## Danio rerio sec23b Protein transport protein SEC23

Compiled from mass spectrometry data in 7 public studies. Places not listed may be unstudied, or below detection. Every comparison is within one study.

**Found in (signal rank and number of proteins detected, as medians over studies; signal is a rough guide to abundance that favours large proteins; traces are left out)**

embryo | rank 1400 of 7700 (1 study)
liver | rank 1500 of 5200 (1 study)
larval trunk | rank 2700 of 5700 (1 study)
PAC2 cells | rank 2900 of 6400 (1 study)
larva | rank 2300 of 3700 (2 studies, 790 to 3900)
sperm | rank 3200 of 4700 (1 study)

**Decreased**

day 28 (late stationary phase) vs day 4 (early exponential phase) [zebrafish PAC2 embryonic cell line cultured cells]: 2.2-fold (n=3)
day 18 (early stationary phase) vs day 7 (mid-exponential phase) [zebrafish PAC2 embryonic cell line cultured cells]: 2-fold (n=3)